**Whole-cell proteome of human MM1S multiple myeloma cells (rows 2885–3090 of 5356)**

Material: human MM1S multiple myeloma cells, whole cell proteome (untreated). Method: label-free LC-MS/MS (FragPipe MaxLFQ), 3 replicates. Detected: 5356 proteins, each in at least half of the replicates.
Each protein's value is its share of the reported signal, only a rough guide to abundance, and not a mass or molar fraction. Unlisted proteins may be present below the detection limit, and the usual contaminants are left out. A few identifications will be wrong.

- KHDRBS3, KH domain-containing, RNA-binding, signal transduction-associated protein 3 [O75525]  49 ppm
- SH3BGRL2, SH3 domain-binding glutamic acid-rich-like protein 2 [Q9UJC5]  49 ppm
- PRIM1, DNA primase small subunit [P49642]  49 ppm
- PPP3CC, Serine/threonine-protein phosphatase 2B catalytic subunit gamma isoform [P48454]  49 ppm
- SNX17, Sorting nexin-17 [Q15036]  49 ppm
- MAP2K4, Dual specificity mitogen-activated protein kinase kinase 4 [P45985]  49 ppm
- MRPS11, Small ribosomal subunit protein uS11m [P82912]  49 ppm
- BLOC1S2, Biogenesis of lysosome-related organelles complex 1 subunit 2 [Q6QNY1]  49 ppm
- GPT2, Alanine aminotransferase 2 [Q8TD30]  49 ppm
- RUFY3, Protein RUFY3 [Q7L099]  49 ppm
- FBXO7, F-box only protein 7 [Q9Y3I1]  49 ppm
- AGA, N(4)-(beta-N-acetylglucosaminyl)-L-asparaginase [P20933]  49 ppm
- ACAP1, Arf-GAP with coiled-coil, ANK repeat and PH domain-containing protein 1 [Q15027]  49 ppm
- POLR2I, DNA-directed RNA polymerase II subunit RPB9 [P36954]  49 ppm
- PPM1B, Protein phosphatase 1B [O75688]  49 ppm
- VPS51, Vacuolar protein sorting-associated protein 51 homolog [Q9UID3]  49 ppm
- LEMD3, Inner nuclear membrane protein Man1 [Q9Y2U8]  49 ppm
- CGGBP1, CGG triplet repeat-binding protein 1 [Q9UFW8]  49 ppm
- EIF2D, Eukaryotic translation initiation factor 2D [P41214]  49 ppm
- NFATC2, Nuclear factor of activated T-cells, cytoplasmic 2 [Q13469]  49 ppm
- EEA1, Early endosome antigen 1 [Q15075]  49 ppm
- EIF1AD, Probable RNA-binding protein EIF1AD [Q8N9N8]  49 ppm
- NOL3, Nucleolar protein 3 [O60936]  49 ppm
- THOC5, THO complex subunit 5 [Q13769]  49 ppm
- ERI1, 3'-5' exoribonuclease 1 [Q8IV48]  49 ppm
- DHX38, Pre-mRNA-splicing factor ATP-dependent RNA helicase PRP16 [Q92620]  49 ppm
- NFYB, Nuclear transcription factor Y subunit beta [P25208]  49 ppm
- GAK, Cyclin-G-associated kinase [O14976]  48 ppm
- QPCT, Glutaminyl-peptide cyclotransferase [Q16769]  48 ppm
- CLUH, Clustered mitochondria protein homolog [O75153]  48 ppm
- GCLC, Glutamate--cysteine ligase catalytic subunit [P48506]  48 ppm
- ILK, Scaffold protein ILK [Q13418]  48 ppm
- VPS45, Vacuolar protein sorting-associated protein 45 [Q9NRW7]  48 ppm
- IMPA1, Inositol monophosphatase 1 [P29218]  48 ppm
- RBM17, Splicing factor 45 [Q96I25]  48 ppm
- NDRG3, Protein NDRG3 [Q9UGV2]  48 ppm
- ZFR, Zinc finger RNA-binding protein [Q96KR1]  48 ppm
- PI4K2B, Phosphatidylinositol 4-kinase type 2-beta [Q8TCG2]  48 ppm
- PRRC2C, Protein PRRC2C [Q9Y520]  48 ppm
- GSK3A, Glycogen synthase kinase-3 alpha [P49840]  48 ppm
- GPR108, Protein GPR108 [Q9NPR9]  48 ppm
- STK17B, Serine/threonine-protein kinase 17B [O94768]  48 ppm
- RABGGTA, Geranylgeranyl transferase type-2 subunit alpha [Q92696]  48 ppm
- LLPH, Protein LLP homolog [Q9BRT6]  48 ppm
- AIDA, Axin interactor, dorsalization-associated protein [Q96BJ3]  48 ppm
- SESN1, Sestrin-1 [Q9Y6P5]  48 ppm
- DCTN4, Dynactin subunit 4 [Q9UJW0]  48 ppm
- CWC27, Spliceosome-associated protein CWC27 homolog [Q6UX04]  48 ppm
- CHAMP1, Chromosome alignment-maintaining phosphoprotein 1 [Q96JM3]  48 ppm
- SCO2, Protein SCO2 homolog, mitochondrial [O43819]  48 ppm
- GON7, EKC/KEOPS complex subunit GON7 [Q9BXV9]  48 ppm
- OSBPL9, Oxysterol-binding protein-related protein 9 [Q96SU4]  48 ppm
- SCFD2, Sec1 family domain-containing protein 2 [Q8WU76]  48 ppm
- NLE1, Notchless protein homolog 1 [Q9NVX2]  48 ppm
- BUD23, 18S rRNA (guanine-N(7))-methyltransferase [O43709]  48 ppm
- EXOSC6, Exosome complex component MTR3 [Q5RKV6]  48 ppm
- GNL1, Guanine nucleotide-binding protein-like 1 [P36915]  48 ppm
- CDC40, Pre-mRNA-processing factor 17 [O60508]  48 ppm
- RBBP5, Retinoblastoma-binding protein 5 [Q15291]  48 ppm
- ZMAT2, Zinc finger matrin-type protein 2 [Q96NC0]  48 ppm
- TRAPPC2, Trafficking protein particle complex subunit 2 [P0DI81]  48 ppm
- WDR46, WD repeat-containing protein 46 [O15213]  48 ppm
- CDKN2AIP, CDKN2A-interacting protein [Q9NXV6]  48 ppm
- PEX1, Peroxisomal ATPase PEX1 [O43933]  48 ppm
- OSGEP, tRNA N6-adenosine threonylcarbamoyltransferase [Q9NPF4]  48 ppm
- PAPSS2, Bifunctional 3'-phosphoadenosine 5'-phosphosulfate synthase 2 [O95340]  48 ppm
- RENBP, N-acylglucosamine 2-epimerase [P51606]  48 ppm
- KCTD12, BTB/POZ domain-containing protein KCTD12 [Q96CX2]  48 ppm
- NKRF, NF-kappa-B-repressing factor [O15226]  48 ppm
- TTI1, TELO2-interacting protein 1 homolog [O43156]  48 ppm
- SERPINB8, Serpin B8 [P50452]  48 ppm
- FRG1, Protein FRG1 [Q14331]  48 ppm
- TRABD, TraB domain-containing protein [Q9H4I3]  48 ppm
- CPD, Carboxypeptidase D [O75976]  48 ppm
- MCMBP, Mini-chromosome maintenance complex-binding protein [Q9BTE3]  48 ppm
- POMK, Protein O-mannose kinase [Q9H5K3]  48 ppm
- ABHD16A, Phosphatidylserine lipase ABHD16A [O95870]  48 ppm
- GTF2B, Transcription initiation factor IIB [Q00403]  47 ppm
- KIF2C, Kinesin-like protein KIF2C [Q99661]  47 ppm
- HARS2, Histidine--tRNA ligase, mitochondrial [P49590]  47 ppm
- CNOT9, CCR4-NOT transcription complex subunit 9 [Q92600]  47 ppm
- NSL1, Kinetochore-associated protein NSL1 homolog [Q96IY1]  47 ppm
- ATG4B, Cysteine protease ATG4B [Q9Y4P1]  47 ppm
- PNKP, Bifunctional polynucleotide phosphatase/kinase [Q96T60]  47 ppm
- SRBD1, S1 RNA-binding domain-containing protein 1 [Q8N5C6]  47 ppm
- LENG8, Leukocyte receptor cluster member 8 [Q96PV6]  47 ppm
- NSMCE3, Non-structural maintenance of chromosomes element 3 homolog [Q96MG7]  47 ppm
- HK2, Hexokinase-2 [P52789]  47 ppm
- SLX9, Ribosome biogenesis protein SLX9 homolog [Q9NSI2]  47 ppm
- LMAN2L, VIP36-like protein [Q9H0V9]  47 ppm
- BSDC1, BSD domain-containing protein 1 [Q9NW68]  47 ppm
- RAB9A, Ras-related protein Rab-9A [P51151]  47 ppm
- EXOSC3, Exosome complex component RRP40 [Q9NQT5]  47 ppm
- EDC3, Enhancer of mRNA-decapping protein 3 [Q96F86]  47 ppm
- SLC7A5, Large neutral amino acids transporter small subunit 1 [Q01650]  47 ppm
- CSTF1, Cleavage stimulation factor subunit 1 [Q05048]  47 ppm
- CXorf38, Uncharacterized protein CXorf38 [Q8TB03]  47 ppm
- APOOL, MICOS complex subunit MIC27 [Q6UXV4]  47 ppm
- KPNA1, Importin subunit alpha-5 [P52294]  47 ppm
- MRPL20, Large ribosomal subunit protein bL20m [Q9BYC9]  47 ppm
- TTC7A, Tetratricopeptide repeat protein 7A [Q9ULT0]  47 ppm
- RBM47, RNA-binding protein 47 [A0AV96]  47 ppm
- RIMOC1, RAB7A-interacting MON1-CCZ1 complex subunit 1 [A6NDU8]  47 ppm
- CASP7, Caspase-7 [P55210]  47 ppm
- BCL2, Apoptosis regulator Bcl-2 [P10415]  47 ppm
- PANK4, 4'-phosphopantetheine phosphatase [Q9NVE7]  47 ppm
- KDM1A, Lysine-specific histone demethylase 1A [O60341]  47 ppm
- RABL3, Rab-like protein 3 [Q5HYI8]  47 ppm
- MTFP1, Mitochondrial fission process protein 1 [Q9UDX5]  47 ppm
- C5orf22, UPF0489 protein C5orf22 [Q49AR2]  47 ppm
- GTF2F2, General transcription factor IIF subunit 2 [P13984]  47 ppm
- MT-ND5, NADH-ubiquinone oxidoreductase chain 5 [P03915]  47 ppm
- NEU1, Sialidase-1 [Q99519]  47 ppm
- ALKBH5, RNA demethylase ALKBH5 [Q6P6C2]  46 ppm
- ATPAF2, ATP synthase mitochondrial F1 complex assembly factor 2 [Q8N5M1]  46 ppm
- TRMT6, tRNA (adenine(58)-N(1))-methyltransferase non-catalytic subunit TRM6 [Q9UJA5]  46 ppm
- NT5C3A, Cytosolic 5'-nucleotidase 3A [Q9H0P0]  46 ppm
- GALNT7, N-acetylgalactosaminyltransferase 7 [Q86SF2]  46 ppm
- EPHX2, Bifunctional epoxide hydrolase 2 [P34913]  46 ppm
- SLC25A19, Mitochondrial thiamine pyrophosphate carrier [Q9HC21]  46 ppm
- ACADSB, Short/branched chain specific acyl-CoA dehydrogenase, mitochondrial [P45954]  46 ppm
- PRDM1, PR domain zinc finger protein 1 [O75626]  46 ppm
- PPP1R10, Serine/threonine-protein phosphatase 1 regulatory subunit 10 [Q96QC0]  46 ppm
- ITSN1, Intersectin-1 [Q15811]  46 ppm
- EPN1, Epsin-1 [Q9Y6I3]  46 ppm
- ABCD3, ATP-binding cassette sub-family D member 3 [P28288]  46 ppm
- RGS10, Regulator of G-protein signaling 10 [O43665]  46 ppm
- BUD13, BUD13 homolog [Q9BRD0]  46 ppm
- DCAF7, DDB1- and CUL4-associated factor 7 [P61962]  46 ppm
- ACAP2, Arf-GAP with coiled-coil, ANK repeat and PH domain-containing protein 2 [Q15057]  46 ppm
- BTD, Biotinidase [P43251]  46 ppm
- NOM1, Nucleolar MIF4G domain-containing protein 1 [Q5C9Z4]  46 ppm
- VPS18, Vacuolar protein sorting-associated protein 18 homolog [Q9P253]  46 ppm
- MDC1, Mediator of DNA damage checkpoint protein 1 [Q14676]  46 ppm
- DCTN3, Dynactin subunit 3 [O75935]  46 ppm
- AKNA, Microtubule organization protein AKNA [Q7Z591]  46 ppm
- RABGEF1, Rab5 GDP/GTP exchange factor [Q9UJ41]  46 ppm
- RCOR3, REST corepressor 3 [Q9P2K3]  46 ppm
- FHIP2A, FHF complex subunit HOOK interacting protein 2A [Q5W0V3]  46 ppm
- PHF3, PHD finger protein 3 [Q92576]  46 ppm
- VPS41, Vacuolar protein sorting-associated protein 41 homolog [P49754]  46 ppm
- ARFGAP3, ADP-ribosylation factor GTPase-activating protein 3 [Q9NP61]  46 ppm
- PML, Protein PML [P29590]  46 ppm
- HACD2, Very-long-chain (3R)-3-hydroxyacyl-CoA dehydratase 2 [Q6Y1H2]  46 ppm
- TMEM259, Membralin [Q4ZIN3]  46 ppm
- EXOSC8, Exosome complex component RRP43 [Q96B26]  46 ppm
- LXN, Latexin [Q9BS40]  46 ppm
- NDUFAF7, Protein arginine methyltransferase NDUFAF7, mitochondrial [Q7L592]  46 ppm
- SENP3, Sentrin-specific protease 3 [Q9H4L4]  46 ppm
- ALCAM, CD166 antigen [Q13740]  46 ppm
- PI4K2A, Phosphatidylinositol 4-kinase type 2-alpha [Q9BTU6]  45 ppm
- CA2, Carbonic anhydrase 2 [P00918]  45 ppm
- TRMT1L, tRNA (guanine(27)-N(2))-dimethyltransferase [Q7Z2T5]  45 ppm
- DIP2B, Disco-interacting protein 2 homolog B [Q9P265]  45 ppm
- GOLIM4, Golgi integral membrane protein 4 [O00461]  45 ppm
- RFT1, Man(5)GlcNAc(2)-PP-dolichol translocation protein RFT1 [Q96AA3]  45 ppm
- DEF6, Differentially expressed in FDCP 6 homolog [Q9H4E7]  45 ppm
- DIS3, Exosome complex exonuclease RRP44 [Q9Y2L1]  45 ppm
- CHMP6, Charged multivesicular body protein 6 [Q96FZ7]  45 ppm
- SLC16A3, Monocarboxylate transporter 4 [O15427]  45 ppm
- UHRF1, E3 ubiquitin-protein ligase UHRF1 [Q96T88]  45 ppm
- NUDT9, ADP-ribose pyrophosphatase, mitochondrial [Q9BW91]  45 ppm
- UBE2T, Ubiquitin-conjugating enzyme E2 T [Q9NPD8]  45 ppm
- EFHD2, EF-hand domain-containing protein D2 [Q96C19]  45 ppm
- SYNE3, Nesprin-3 [Q6ZMZ3]  45 ppm
- LCMT1, Leucine carboxyl methyltransferase 1 [Q9UIC8]  45 ppm
- GIT1, ARF GTPase-activating protein GIT1 [Q9Y2X7]  45 ppm
- GNPAT, Dihydroxyacetone phosphate acyltransferase [O15228]  45 ppm
- CPSF3, Cleavage and polyadenylation specificity factor subunit 3 [Q9UKF6]  45 ppm
- DGLUCY, D-glutamate cyclase, mitochondrial [Q7Z3D6]  45 ppm
- NUP35, Nucleoporin NUP35 [Q8NFH5]  45 ppm
- ANAPC4, Anaphase-promoting complex subunit 4 [Q9UJX5]  45 ppm
- PRCC, Proline-rich protein PRCC [Q92733]  45 ppm
- UGT2B17, UDP-glucuronosyltransferase 2B17 [O75795]  45 ppm
- SRPK1, SRSF protein kinase 1 [Q96SB4]  45 ppm
- INPP1, Inositol polyphosphate 1-phosphatase [P49441]  45 ppm
- ZNF598, E3 ubiquitin-protein ligase ZNF598 [Q86UK7]  45 ppm
- SCAF11, Protein SCAF11 [Q99590]  45 ppm
- GRIPAP1, GRIP1-associated protein 1 [Q4V328]  45 ppm
- XPNPEP3, Xaa-Pro aminopeptidase 3 [Q9NQH7]  45 ppm
- EXOC2, Exocyst complex component 2 [Q96KP1]  45 ppm
- PTPMT1, Phosphatidylglycerophosphatase and protein-tyrosine phosphatase 1 [Q8WUK0]  45 ppm
- KIF21A, Kinesin-like protein KIF21A [Q7Z4S6]  45 ppm
- KTI12, Protein KTI12 homolog [Q96EK9]  45 ppm
- C17orf75, Protein Njmu-R1 [Q9HAS0]  45 ppm
- RAI14, Ankycorbin [Q9P0K7]  45 ppm
- CRLF3, Cytokine receptor-like factor 3 [Q8IUI8]  45 ppm
- PUM2, Pumilio homolog 2 [Q8TB72]  45 ppm
- COPS9, COP9 signalosome complex subunit 9 [Q8WXC6]  45 ppm
- ANAPC7, Anaphase-promoting complex subunit 7 [Q9UJX3]  45 ppm
- MARCHF5, E3 ubiquitin-protein ligase MARCHF5 [Q9NX47]  45 ppm
- FNDC3A, Fibronectin type-III domain-containing protein 3A [Q9Y2H6]  45 ppm
- CWC15, Spliceosome-associated protein CWC15 homolog [Q9P013]  45 ppm
- MED4, Mediator of RNA polymerase II transcription subunit 4 [Q9NPJ6]  45 ppm
- OXNAD1, Oxidoreductase NAD-binding domain-containing protein 1 [Q96HP4]  45 ppm
- ARHGEF6, Rho guanine nucleotide exchange factor 6 [Q15052]  45 ppm
- OSBPL1A, Oxysterol-binding protein-related protein 1 [Q9BXW6]  45 ppm
- STAM2, Signal transducing adapter molecule 2 [O75886]  45 ppm
- CHAC2, Glutathione-specific gamma-glutamylcyclotransferase 2 [Q8WUX2]  45 ppm
- MARK2, Serine/threonine-protein kinase MARK2 [Q7KZI7]  45 ppm
- PPWD1, Peptidylprolyl isomerase domain and WD repeat-containing protein 1 [Q96BP3]  45 ppm
- RTF2, Replication termination factor 2 [Q9BY42]  44 ppm
- PUS7, Pseudouridylate synthase 7 homolog [Q96PZ0]  44 ppm
- OAS2, 2'-5'-oligoadenylate synthase 2 [P29728]  44 ppm
- ARHGAP18, Rho GTPase-activating protein 18 [Q8N392]  44 ppm
- CEPT1, Choline/ethanolaminephosphotransferase 1 [Q9Y6K0]  44 ppm